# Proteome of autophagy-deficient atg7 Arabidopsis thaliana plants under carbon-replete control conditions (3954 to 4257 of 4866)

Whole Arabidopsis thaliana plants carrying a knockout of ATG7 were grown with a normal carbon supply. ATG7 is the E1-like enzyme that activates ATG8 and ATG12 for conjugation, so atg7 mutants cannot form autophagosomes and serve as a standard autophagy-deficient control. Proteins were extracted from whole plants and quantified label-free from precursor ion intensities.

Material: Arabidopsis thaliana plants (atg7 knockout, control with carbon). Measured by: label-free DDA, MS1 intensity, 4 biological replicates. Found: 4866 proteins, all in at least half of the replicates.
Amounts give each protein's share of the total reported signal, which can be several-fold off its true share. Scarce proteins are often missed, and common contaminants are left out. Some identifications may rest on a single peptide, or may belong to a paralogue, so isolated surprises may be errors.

rank,gene_name,protein_id,protein,share (ppm),detected_in
3954,VCR,Q9LTT9,Varicose-related protein,2.1,4/4
3955,At3g59480,Q9M1B9,Probable fructokinase-4,2.1,4/4
3956,At1g56000,AT1G56000,FAD/NAD(P)-binding oxidoreductase family protein,2.1,4/4
3957,At2g23820,AT2G23820,5'-deoxynucleotidase,2.1,4/4
3958,At1g79260,O64527,Peroxynitrite isomerase Rv2717c,2.1,4/4
3959,At1g53900,AT1G53900,Translation initiation factor eIF2B subunit alpha,2.1,4/4
3960,At5g56730,Q9FJT9,Zinc protease PQQL-like,2.1,3/4
3961,At3g15610,AT3G15610,Serine-threonine kinase receptor-associated protein,2.1,4/4
3962,At5g58110,AT5G58110,AT5g58110/k21l19_90,2.1,4/4
3963,At1g26170,AT1G26170,ARM repeat superfamily protein,2.1,4/4
3964,UGT73C6,Q9ZQ95,UDP-glycosyltransferase 73C6,2.1,4/4
3965,At2g36835,AT2G36835,(thale cress) hypothetical protein,2.1,4/4
3966,CFIS2,Q8GXS3,Pre-mRNA cleavage factor Im 25 kDa subunit 2,2.1,4/4
3967,CCD8,Q8VY26,"Carotenoid cleavage dioxygenase 8, chloroplastic",2,4/4
3968,NADK2,Q9C5W3,"NAD kinase 2, chloroplastic",2,4/4
3969,At1g71170,Q9C991,"Probable 3-hydroxyisobutyrate dehydrogenase-like 2, mitochondrial",2,4/4
3970,At4g16180,AT4G16180,Uncharacterized protein,2,4/4
3971,At4g12590,AT4G12590,ER membrane protein complex subunit 3,2,4/4
3972,At5g61240,AT5G61240,Cf-5 disease resistance protein-like,2,4/4
3973,At4g05090,Q9M0Y6,"Putative 3'(2'),5'-bisphosphate nucleotidase, mitochondrial",2,3/4
3974,NPF2.6,Q9M1E1,Protein NRT1/ PTR FAMILY 2.6,2,4/4
3975,UMK1,Q8VY84,Probable UMP-CMP kinase 1,2,4/4
3976,MES17,Q9SG92,Methylesterase 17,2,4/4
3977,CCaP3,Q9LX34,Cytosolic calcium-binding protein 3,2,4/4
3978,FACT,Q9FFQ7,Fatty alcohol:caffeoyl-CoA acyltransferase,2,4/4
3979,WHY2,Q8VYF7,"Single-stranded DNA-binding protein WHY2, mitochondrial",2,4/4
3980,At3g61490,AT3G61490,Polygalacturonase Clade F 9,2,4/4
3981,FUC95A,Q8L7W8,Alpha-L-fucosidase 2,2,4/4
3982,RPS7,P92557,Small ribosomal subunit protein uS7m,2,4/4
3983,CYP71B2,O65788,Cytochrome P450 71B2,2,4/4
3984,ERDJ2B,F4JIN3,DnaJ protein ERDJ2B,2,4/4
3985,At3g22142,AT3G22142,Bifunctional inhibitor/lipid-transfer protein/seed storage 2S albumin superfamily protein,2,2/4
3986,PHB4,Q9LK25,"Prohibitin-4, mitochondrial",2,4/4
3987,At5g42470,AT5G42470,BRISC and BRCA1-A complex member 2,2,4/4
3988,UGT84A4,O23402,UDP-glycosyltransferase 84A4,2,4/4
3989,AT2G46890,AT2G46890,Oxidoreductase,2,4/4
3990,At2g18400,AT2G18400,Putative ribosomal protein L6,2,4/4
3991,TTM1,Q9C9B9,Inorganic pyrophosphatase TTM1,2,4/4
3992,RBL15,Q8LB17,Rhomboid-like protein 15,1.9,4/4
3993,At5g66810,AT5G66810,CTLH domain-containing protein,1.9,4/4
3994,At1g71750,AT1G71750,Hypoxanthine-guanine phosphoribosyltransferase,1.9,4/4
3995,NUDT14,Q9SZ63,"Nudix hydrolase 14, chloroplastic",1.9,4/4
3996,RRP44A,Q9SHL7,Exosome complex exonuclease RRP44 homolog A,1.9,4/4
3997,At1g65020,AT1G65020,At1g65020,1.9,4/4
3998,At3g09580,AT3G09580,(thale cress) hypothetical protein,1.9,4/4
3999,HEMA1,P42804,"Glutamyl-tRNA reductase 1, chloroplastic",1.9,4/4
4000,GALAK,Q8VYG2,Galacturonokinase,1.9,4/4
4001,At5g52580,AT5G52580,TBC1 domain family member 15,1.9,4/4
4002,At5g03370,AT5G03370,acylphosphatase,1.9,4/4
4003,At3g03320,AT3G03320,ASCH domain-containing protein,1.9,4/4
4004,SYP132,Q8VZU2,Syntaxin-132,1.9,4/4
4005,CTU2,O65628,Cytoplasmic tRNA 2-thiolation protein 2,1.9,4/4
4006,At5g27970,AT5G27970,ARM repeat superfamily protein,1.9,4/4
4007,NDB2,Q94BV7,"External alternative NAD(P)H-ubiquinone oxidoreductase B2, mitochondrial",1.9,4/4
4008,At1g62670,Q9SXD1,"Pentatricopeptide repeat-containing protein At1g62670, mitochondrial",1.9,4/4
4009,TFCE,Q8GRL7,Tubulin-folding cofactor E,1.9,4/4
4010,DPA,Q9FNY3,Transcription factor-like protein DPA,1.9,4/4
4011,CYP71A14,P58045,Cytochrome P450 71A14,1.9,4/4
4012,BCA6,Q9C6F5,"Beta carbonic anhydrase 6, mitochondrial",1.9,4/4
4013,REC3,F4HZK4,Protein REDUCED CHLOROPLAST COVERAGE 3,1.9,4/4
4014,AGD12,Q9FVJ3,ADP-ribosylation factor GTPase-activating protein AGD12,1.9,4/4
4015,PES1,Q9ZVN2,"Phytyl ester synthase 1, chloroplastic",1.9,4/4
4016,HMGB5,O49597,High mobility group B protein 5,1.9,4/4
4017,JAL10,Q8GWI7,Jacalin-related lectin 10,1.9,4/4
4018,UGD1,Q9FZE1,UDP-glucose 6-dehydrogenase 1,1.9,4/4
4019,EYA,O82162,Protein phosphatase EYA,1.9,4/4
4020,VPS54,F4JT76,"Vacuolar protein sorting-associated protein 54, chloroplastic",1.9,4/4
4021,SP1L3,Q9S7P8,Protein SPIRAL1-like 3,1.9,4/4
4022,At5g38020,AT5G38020,At5g38020,1.9,4/4
4023,IOS1,Q9C8I6,LRR receptor-like serine/threonine-protein kinase IOS1,1.9,4/4
4024,AT4G14000.1,AT4G14000.1,,1.9,3/4
4025,At1g35220,AT1G35220,FAM91 carboxy-terminus protein,1.9,4/4
4026,AOC3,Q9LS01,"Allene oxide cyclase 3, chloroplastic",1.9,4/4
4027,AT3G11950.3,AT3G11950.3,,1.9,4/4
4028,At4g17085,AT4G17085,Membrane lipoprotein,1.9,3/4
4029,CTL1,Q9MA41,Chitinase-like protein 1,1.8,4/4
4030,PME17,O22149,Probable pectinesterase/pectinesterase inhibitor 17,1.8,4/4
4031,KAT1,Q8LF48,"3-ketoacyl-CoA thiolase 1, peroxisomal",1.8,4/4
4032,RDL5,Q9SUS9,Probable cysteine protease RDL5,1.8,4/4
4033,RPA2B,Q8LFJ8,Replication protein A 32 kDa subunit B,1.8,4/4
4034,At5g61910,AT5G61910,DCD (Development and Cell Death) domain protein,1.8,4/4
4035,At4g01883,AT4G01883,Coenzyme Q-binding protein COQ10 START domain-containing protein,1.8,4/4
4036,SAE1A,Q8VY78,SUMO-activating enzyme subunit 1A,1.8,4/4
4037,At1g49975,AT1G49975,AT1G49975 protein,1.8,4/4
4038,CSLB2,O80899,Cellulose synthase-like protein B2,1.8,4/4
4039,VPS60-1,Q9LPN5,Vacuolar protein sorting-associated protein 60.1,1.8,2/4
4040,HSP70-8,Q9SKY8,Heat shock 70 kDa protein 8,1.8,4/4
4041,AT4G02800.1,AT4G02800.1,,1.8,4/4
4042,At3g32904,AT3G32904,Myb/SANT-like DNA-binding domain protein,1.8,4/4
4043,LTP4,Q9LLR6,Non-specific lipid-transfer protein 4,1.8,4/4
4044,HUB1,Q8RXD6,E3 ubiquitin-protein ligase BRE1-like 1,1.8,4/4
4045,At1g53645,AT1G53645,Uncharacterized protein At1g53645,1.8,4/4
4046,At1g02020,AT1G02020,Nitroreductase family protein,1.8,4/4
4047,YBEY,Q8L5Z4,"Endoribonuclease YBEY, chloroplastic",1.8,4/4
4048,AZI1,Q9SU35,pEARLI1-like lipid transfer protein 1,1.8,3/4
4049,ATAB2,Q9SFB3,"Protein TAB2 homolog, chloroplastic",1.8,4/4
4050,LRR2,Q6NQP4,Leucine-rich repeat protein 2,1.8,4/4
4051,ECHIA,Q6NL24,"Probable enoyl-CoA hydratase 1, peroxisomal",1.8,4/4
4052,PPOX2,Q8S9J1,"Protoporphyrinogen oxidase 2, chloroplastic/mitochondrial",1.8,4/4
4053,HIPL2,Q94F08,HIPL2 protein,1.8,4/4
4054,KIN4B,Q94LW7,Kinesin-like protein KIN-4B,1.8,4/4
4055,At3g52610,AT3G52610,GATA zinc finger protein,1.8,4/4
4056,DEGP8,Q9LU10,"Protease Do-like 8, chloroplastic",1.8,4/4
4057,HEI10,F4HRI2,E3 ubiquitin-protein ligase CCNB1IP1 homolog,1.8,4/4
4058,At2g12400,AT2G12400,Uncharacterized protein At2g12400,1.8,4/4
4059,CAND7,F4JY11,Protein CANDIDATE G-PROTEIN COUPLED RECEPTOR 7,1.8,3/4
4060,PYL2,O80992,Abscisic acid receptor PYL2,1.8,4/4
4061,ABC1K8,Q93Y08,"Protein ACTIVITY OF BC1 COMPLEX KINASE 8, chloroplastic",1.8,4/4
4062,MPK2,Q39022,Mitogen-activated protein kinase 2,1.8,4/4
4063,At5g50180,AT5G50180,(thale cress) hypothetical protein,1.7,4/4
4064,HY2,Q9SR43,"Phytochromobilin:ferredoxin oxidoreductase, chloroplastic",1.7,4/4
4065,At2g13440,AT2G13440,Glucose-inhibited division family A protein,1.7,4/4
4066,At5g12190,Q9FMP4,Splicing factor 3B subunit 6-like protein,1.7,4/4
4067,SBT4.12,Q8L7D2,Subtilisin-like protease SBT4.12,1.7,4/4
4068,PLC2,Q39033,Phosphoinositide phospholipase C 2,1.7,4/4
4069,GC1,Q9SJU9,"Epimerase family protein SDR39U1 homolog, chloroplastic",1.7,4/4
4070,UGT76C1,Q9FI99,UDP-glycosyltransferase 76C1,1.7,4/4
4071,At1g08940,O04035,Phosphoglycerate mutase-like protein AT74H,1.7,4/4
4072,At2g30720,AT2G30720,Uncharacterized protein At2g30720,1.7,4/4
4073,At1g16790,AT1G16790,At1g16790,1.7,4/4
4074,ABCB25,Q9LVM1,"ABC transporter B family member 25, mitochondrial",1.7,2/4
4075,ycf2-A,P56786,Protein Ycf2,1.7,4/4
4076,At4g25580,AT4G25580,CAP160 protein,1.7,4/4
4077,RABF1,Q9CB01,Ras-related protein RABF1,1.7,4/4
4078,DRT101,P57750,Phosphoacetylglucosamine mutase,1.7,4/4
4079,At5g63100,AT5G63100,S-adenosyl-L-methionine-dependent methyltransferases superfamily protein,1.7,4/4
4080,UGT72D1,Q9ZU72,UDP-glycosyltransferase 72D1,1.7,4/4
4081,At5g20180,AT5G20180,Ribosomal protein,1.7,4/4
4082,MTERF6,Q9SZL6,"Transcription termination factor MTERF6, chloroplastic/mitochondrial",1.7,3/4
4083,TEB,O22940,Protein TEEBE,1.7,4/4
4084,FD2,P16972,"Ferredoxin-2, chloroplastic",1.7,4/4
4085,CCR4-4,A8MS41,Carbon catabolite repressor protein 4 homolog 4,1.7,4/4
4086,RNS2,P42814,Ribonuclease 2,1.7,4/4
4087,At4g33110,AT4G33110,S-adenosyl-L-methionine-dependent methyltransferases superfamily protein,1.7,4/4
4088,ACA8,Q9LF79,"Calcium-transporting ATPase 8, plasma membrane-type",1.7,4/4
4089,AAK6,Q9FJI1,Adenylate kinase isoenzyme 6 homolog,1.7,4/4
4090,ZFWD2,Q9FNZ1,Zinc finger CCCH domain-containing protein 63,1.6,4/4
4091,AT5G06260.1,AT5G06260.1,oxidation resistance 3,1.6,4/4
4092,PEL1,Q9ZT87,Protein PELOTA 1,1.6,4/4
4093,AT2G40316.1,AT2G40316.1,,1.6,4/4
4094,PER1,O04005,1-Cys peroxiredoxin PER1,1.6,4/4
4095,RPI1,Q9C998,Probable ribose-5-phosphate isomerase 1,1.6,4/4
4096,At1g15790,AT1G15790,F7H2.13 protein,1.6,4/4
4097,BAG4,Q8RX71,BAG family molecular chaperone regulator 4,1.6,4/4
4098,AHP5,Q8L9T7,Histidine-containing phosphotransfer protein 5,1.6,4/4
4099,DAPB3,Q9FJ82,"Dihydrodipicolinate reductase-like protein CRR1, chloroplastic",1.6,3/4
4100,At1g36730,Q9C8F1,Probable eukaryotic translation initiation factor 5-1,1.6,4/4
4101,At2g29300,Q42182,Tropinone reductase homolog At2g29300,1.6,4/4
4102,RNS1,P42813,Ribonuclease 1,1.6,4/4
4103,PTI11,Q8H1G6,PTI1-like tyrosine-protein kinase 1,1.6,4/4
4104,RAP,Q8VZE7,"RAP domain-containing protein, chloroplastic",1.6,4/4
4105,At2g36360,AT2G36360,AT2G36360 protein,1.6,4/4
4106,PFD1,Q94AF7,Prefoldin subunit 1,1.6,4/4
4107,At5g48440,AT5G48440,FAD-dependent oxidoreductase domain-containing protein 1,1.6,4/4
4108,ALDH3H1,Q70DU8,Aldehyde dehydrogenase family 3 member H1,1.6,4/4
4109,FAAH,Q7XJJ7,Fatty acid amide hydrolase,1.6,4/4
4110,At4g31210,AT4G31210,DNA topoisomerase,1.6,2/4
4111,At1g48460,AT1G48460,Uncharacterized protein,1.6,4/4
4112,At1g42525,AT1G42525,Cysteine proteinase superfamily protein,1.6,4/4
4113,At1g68680,AT1G68680,At1g68680,1.6,4/4
4114,TAAC,Q9M024,"Thylakoid ADP,ATP carrier protein, chloroplastic",1.6,4/4
4115,PXN,O04200,Peroxisomal nicotinamide adenine dinucleotide carrier,1.6,4/4
4116,At3g08780,AT3G08780,AT3g08780/F17O14_25,1.6,4/4
4117,FIP37,Q9ZSZ8,FKBP12-interacting protein of 37 kDa,1.6,4/4
4118,B'GAMMA,Q8RW96,Serine/threonine protein phosphatase 2A 59 kDa regulatory subunit B' gamma isoform,1.6,3/4
4119,At3g62290,AT3G62290,ADP-ribosylation factor A1E,1.6,3/4
4120,3MMP,Q5XF51,Metalloendoproteinase 3-MMP,1.6,4/4
4121,At3g11230,Q9C777,Protein yippee-like At3g11230,1.6,4/4
4122,At1g12830,AT1G12830,F13K23.8 protein,1.6,4/4
4123,At3g51980,AT3G51980,Nucleotide exchange factor Fes1 domain-containing protein,1.6,4/4
4124,At2g17845,AT2G17845,NAD(P)-binding Rossmann-fold superfamily protein,1.6,4/4
4125,At5g58100,AT5G58100,Transmembrane protein,1.5,4/4
4126,At5g62930,Q9FM04,GDSL esterase/lipase At5g62930,1.5,3/4
4127,ACP3,P25702,"Acyl carrier protein 3, chloroplastic",1.5,4/4
4128,SAG21,Q93WF6,"Protein SENESCENCE-ASSOCIATED GENE 21, mitochondrial",1.5,4/4
4129,At4g24175,AT4G24175,Uncharacterized protein,1.5,4/4
4130,At5g64480,AT5G64480,At5g64480,1.5,3/4
4131,At5g55125,AT5G55125,Ribosomal protein L31,1.5,4/4
4132,At3g57790,AT3G57790,Polygalacturonase Clade F 8,1.5,4/4
4133,DEK3,Q9SUA1,DEK domain-containing chromatin-associated protein 3,1.5,4/4
4134,RABA1C,Q9FK68,Ras-related protein RABA1c,1.5,4/4
4135,RTNLB4,Q9FFS0,Reticulon-like protein B4,1.5,4/4
4136,ABCG38,Q7PC85,ABC transporter G family member 38,1.5,4/4
4137,At1g02180,AT1G02180,Ferredoxin-like protein,1.5,4/4
4138,SF1,Q9LU44,Splicing factor-like protein 1,1.5,4/4
4139,CJD1,Q93WG3,"Protein CHLOROPLAST J-LIKE DOMAIN 1, chloroplastic",1.5,4/4
4140,RRP41,Q9SP08,Exosome complex component RRP41 homolog,1.5,4/4
4141,ENGASE1,F4JZC2,Cytosolic endo-beta-N-acetylglucosaminidase 1,1.5,3/4
4142,PH1,Q9ST43,Pleckstrin homology domain-containing protein 1,1.5,4/4
4143,At3g17900,AT3G17900,TRAPP-interacting plant protein,1.5,4/4
4144,At1g06510,AT1G06510,Uncharacterized protein,1.5,4/4
4145,At3g22980,AT3G22980,Elongation factor-like 1,1.5,4/4
4146,NAS4,Q9C7X5,Probable nicotianamine synthase 4,1.5,4/4
4147,AT3G59820.3,AT3G59820.3,leucine zipper-EF-hand-containing transmembrane protein 1,1.5,4/4
4148,FPGS2,F4J2K2,Folylpolyglutamate synthase,1.5,4/4
4149,PAT24,Q52T38,Protein S-acyltransferase 24,1.5,4/4
4150,AT3G18035.1,AT3G18035.1,,1.5,4/4
4151,RLP4,F4HWL3,Receptor-like protein 4,1.5,3/4
4152,At3g05500,Q9MA63,REF/SRPP-like protein At3g05500,1.5,4/4
4153,At3g60340,AT3G60340,Palmitoyl-protein thioesterase 1,1.5,4/4
4154,PUMP5,Q9SJY5,Mitochondrial uncoupling protein 5,1.5,4/4
4155,At1g21770,AT1G21770,Acyl-CoA N-acyltransferases (NAT) superfamily protein,1.5,4/4
4156,SWEET11,Q9SMM5,Bidirectional sugar transporter SWEET11,1.5,4/4
4157,APR3,P92980,"5'-adenylylsulfate reductase 3, chloroplastic",1.5,4/4
4158,DAR1,Q8W4F0,Protein DA1-related 1,1.5,4/4
4159,STL1,O22943,Probable glycosyltransferase STELLO1,1.5,4/4
4160,At1g70190,AT1G70190,F20P5.9 protein,1.5,4/4
4161,At1g16700,Q9FX83,"NADH dehydrogenase [ubiquinone] iron-sulfur protein 8-B, mitochondrial",1.5,4/4
4162,At3g08860,Q9SR86,"Alanine--glyoxylate aminotransferase 2 homolog 3, mitochondrial",1.5,4/4
4163,SRK2H,Q9FFP9,Serine/threonine-protein kinase SRK2H,1.5,4/4
4164,At2g31240,AT2G31240,Putative kinesin light chain,1.5,4/4
4165,TOPP4,P48484,Serine/threonine-protein phosphatase PP1 isozyme 4,1.4,4/4
4166,At1g17620,AT1G17620,(thale cress) hypothetical protein,1.4,4/4
4167,NOP2A,Q9FG73,25S rRNA (cytosine-C(5))-methyltransferase NOP2A,1.4,4/4
4168,At2g28450,Q8L7S3,Zinc finger CCCH domain-containing protein 24,1.4,4/4
4169,XCP1,O65493,Cysteine protease XCP1,1.4,4/4
4170,DYW7,Q9FXH1,Pentatricopeptide repeat-containing protein At1g19720,1.4,4/4
4171,At4g28300,AT4G28300,Formin-like protein (DUF1421),1.4,3/4
4172,AT4G21445.1,AT4G21445.1,CHLORORESPIRATORY REDUCTION 9,1.4,4/4
4173,RAD52-1,Q9FVV7,"DNA repair RAD52-like protein 1, mitochondrial",1.4,4/4
4174,SPD1,F4J3R7,Protein SEEDLING PLASTID DEVELOPMENT 1,1.4,4/4
4175,At3g55160,AT3G55160,Thyroid Adenoma Associated,1.4,4/4
4176,FLA16,Q8RWC5,Fasciclin-like arabinogalactan protein 16,1.4,4/4
4177,LESV,Q5EAH9,"Protein LIKE EARLY STARVATION, chloroplastic",1.4,4/4
4178,UBC14,P42747,Ubiquitin-conjugating enzyme E2 14,1.4,4/4
4179,At4g28940,AT4G28940,Phosphorylase superfamily protein,1.4,4/4
4180,At5g37400,AT5G37400,Uncharacterized protein At5g37400,1.4,4/4
4181,IYO,Q8GYU3,Transcriptional elongation regulator MINIYO,1.4,4/4
4182,At4g11860,AT4G11860,Uncharacterized protein AT4g11860,1.4,4/4
4183,FTSH12,Q9SAJ3,"ATP-dependent zinc metalloprotease FTSH 12, chloroplastic",1.4,4/4
4184,MAEA,Q9M2V9,Protein MAEA homolog,1.4,4/4
4185,TET3,Q9M1E7,Tetraspanin-3,1.4,4/4
4186,DRM1,B9DGG8,Dormancy-associated protein 1,1.4,4/4
4187,PHT4;4,Q8GX78,"Ascorbate transporter, chloroplastic",1.4,4/4
4188,At4g25900,AT4G25900,glucose-6-phosphate 1-epimerase,1.4,3/4
4189,DJA6,Q9SJZ7,"Chaperone protein dnaJ A6, chloroplastic",1.4,4/4
4190,DSS1(I),Q9XIR8,Protein DELETION OF SUV3 SUPPRESSOR 1(I),1.4,4/4
4191,At3g55020,AT3G55020,Ypt/Rab-GAP domain of gyp1p superfamily protein,1.4,4/4
4192,At1g16810,AT1G16810,(thale cress) hypothetical protein,1.4,4/4
4193,HERK1,Q9LX66,Receptor-like protein kinase HERK 1,1.3,4/4
4194,PEX4,Q8LGF7,Protein PEROXIN-4,1.3,4/4
4195,NUDT20,Q8VXZ0,"Nudix hydrolase 20, chloroplastic",1.3,4/4
4196,At4g37920,Q84WN0,Uncharacterized protein At4g37920,1.3,4/4
4197,FER,Q9SCZ4,Receptor-like protein kinase FERONIA,1.3,4/4
4198,PLP1,O23179,Patatin-like protein 1,1.3,2/4
4199,RKL1,Q9LP77,Probable inactive receptor kinase At1g48480,1.3,4/4
4200,AT5G57860.2,AT5G57860.2,,1.3,3/4
4201,GSTL1,Q6NLB0,Glutathione S-transferase L1,1.3,4/4
4202,SAT5,Q42538,Serine acetyltransferase 5,1.3,4/4
4203,At1g63610,AT1G63610,unknown protein,1.3,4/4
4204,OEP64,Q9LVH5,"Outer envelope protein 64, chloroplastic",1.3,4/4
4205,SRK2I,Q39193,Serine/threonine-protein kinase SRK2I,1.3,4/4
4206,At5g34940,Q9FZP1,Heparanase-like protein 3,1.3,4/4
4207,GULLO2,Q6NQ66,L-gulonolactone oxidase 2,1.3,3/4
4208,NHL3,Q9FNH6,NDR1/HIN1-like protein 3,1.3,4/4
4209,At5g24460,AT5G24460,Uncharacterized protein,1.3,4/4
4210,PMEI7,Q9SB37,Pectinesterase inhibitor 7,1.3,4/4
4211,PU1,Q8GTR4,"Pullulanase 1, chloroplastic",1.3,4/4
4212,PEX11E,Q84JW1,Peroxisomal membrane protein 11E,1.3,4/4
4213,TOPP6,P48486,Serine/threonine-protein phosphatase PP1 isozyme 6,1.3,4/4
4214,At3g25470,AT3G25470,RNA-binding S4 domain-containing protein,1.3,4/4
4215,CDKB1-2,Q2V419,Cyclin-dependent kinase B1-2,1.3,4/4
4216,IDN2,Q8VZ79,Protein INVOLVED IN DE NOVO 2,1.3,4/4
4217,At4g38930,AT4G38930,Ubiquitin fusion degradation UFD1 family protein,1.3,4/4
4218,ERF1-2,Q9LPV8,Eukaryotic peptide chain release factor subunit 1-2,1.3,4/4
4219,SRG1,Q39224,Protein SRG1,1.3,4/4
4220,PGL4,Q9FIN1,Probable 6-phosphogluconolactonase 4,1.3,4/4
4221,CML49,Q8W4L0,Probable calcium-binding protein CML49,1.2,4/4
4222,At3g12030,AT3G12030,Calcium load-activated calcium channel,1.2,4/4
4223,NOP2C,Q84MA1,rRNA (cytosine-C(5))-methyltransferase NOP2C,1.2,4/4
4224,At4g19720,AT4G19720,Glycosyl hydrolase family protein with chitinase insertion domain,1.2,4/4
4225,MLO2,Q9SXB6,MLO-like protein 2,1.2,4/4
4226,At3g13230,AT3G13230,At3g13230,1.2,4/4
4227,EXL2,Q9FE06,Protein EXORDIUM-like 2,1.2,4/4
4228,At2g43630,AT2G43630,Nucleusenvelope protein,1.2,4/4
4229,CRRSP55,Q9LV60,Cysteine-rich repeat secretory protein 55,1.2,4/4
4230,At1g22510,AT1G22510,E3 ubiquitin-protein ligase RNF170,1.2,4/4
4231,CDC6B,Q8W032,Cell division control protein 6 homolog B,1.2,2/4
4232,At4g37190,AT4G37190,Protein misato homolog 1,1.2,4/4
4233,AT4G10060.2,AT4G10060.2,GlcCer-degrading enzyme (glucosylceramidase) 3,1.2,4/4
4234,ATG8F,Q8VYK7,Autophagy-related protein 8f,1.2,4/4
4235,At4g14600,Q8VXX9,Bet1-like protein At4g14600,1.2,4/4
4236,At1g80160,AT1G80160,glyoxylase I 7,1.2,4/4
4237,TMK4,Q9LK43,Receptor-like kinase TMK4,1.2,4/4
4238,At2g40730,AT2G40730,cytoplasmic tRNA export protein,1.2,4/4
4239,YAK1,Q8RWH3,Dual specificity protein kinase YAK1 homolog,1.2,4/4
4240,GNAT7,Q94AC8,"GCN5-related N-acetyltransferase 7, chloroplastic",1.2,4/4
4241,At1g14060,AT1G14060,(thale cress) hypothetical protein,1.2,4/4
4242,At1g08050,AT1G08050,T6D22.13,1.2,4/4
4243,CAR7,Q9SSL1,Protein C2-DOMAIN ABA-RELATED 7,1.2,4/4
4244,At3g13990,AT3G13990,GBF-interacting protein 1 N-terminal domain-containing protein,1.2,4/4
4245,At3g54760,AT3G54760,RNA recognition motif-containing protein 1,1.2,4/4
4246,RPP8L3,Q9FJB5,Disease resistance RPP8-like protein 3,1.2,4/4
4247,PRA1E,Q9FRR1,PRA1 family protein E,1.2,4/4
4248,DAR3,Q9LVR6,Protein DA1-related 3,1.2,2/4
4249,CYP79F2,Q9FUY7,Hexahomomethionine N-hydroxylase,1.2,3/4
4250,At1g72820,AT1G72820,Solute carrier family 25 member 44,1.2,4/4
4251,DMR6,Q9FLV0,Protein DOWNY MILDEW RESISTANCE 6,1.2,3/4
4252,FMOGS-OX4,Q93Y23,Flavin-containing monooxygenase FMO GS-OX4,1.2,4/4
4253,AT5G40510.2,AT5G40510.2,,1.2,4/4
4254,HOL2,O80562,Probable thiol methyltransferase 1,1.2,4/4
4255,STP1,P23586,Sugar transport protein 1,1.2,4/4
4256,FBN5,Q5M755,"Fibrillin-5, chloroplastic",1.2,4/4
4257,CWINV1,Q43866,"Beta-fructofuranosidase, insoluble isoenzyme CWINV1",1.2,4/4